## Arabidopsis thaliana P4H7, Probable prolyl 4-hydroxylase 7 [Q8L970]

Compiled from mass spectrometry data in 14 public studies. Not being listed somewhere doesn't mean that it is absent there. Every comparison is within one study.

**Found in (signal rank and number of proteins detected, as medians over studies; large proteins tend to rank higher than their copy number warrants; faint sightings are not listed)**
• cell suspension culture [no. 1900 of 4800 (1 study)]
• whole plant [no. 3100 of 10000 (1 study)]
• leaf [no. 2200 of 3200 (3 studies, 1800 to 2900)]
• seedling [no. 3400 of 5400 (2 studies, 3000 to 3900)]
• root [no. 4300 of 7300 (2 studies, 3900 to 4600)]

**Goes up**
• leaves of mature rosette of Arabidopsis thaliana; ciaf1-1 mutant vs wild type Col-0: 1.3-fold (n=2)
• seedlings of Arabidopsis thaliana Col-0; 150 mM NaCl for 2 days vs untreated, in Col-0: 2.4-fold (n=3)
• 12-day-old Arabidopsis thaliana seedlings; snap33-1 mutant vs wild type: 1.7-fold (n=3)
• Arabidopsis thaliana plants; nitrogen starvation vs control with nitrogen, in atg5 knockout: 1.6-fold (n=4)

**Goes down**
• seeds of Arabidopsis thaliana accession Col-0; imbibed (48 h) vs after-ripened seeds, monosomal fraction: 4.3-fold (n=3)
• seeds of Arabidopsis thaliana accession Cvi-0; imbibed (48 h) vs after-ripened seeds, monosomal fraction: quantified only in Cvi AR mono (n=3)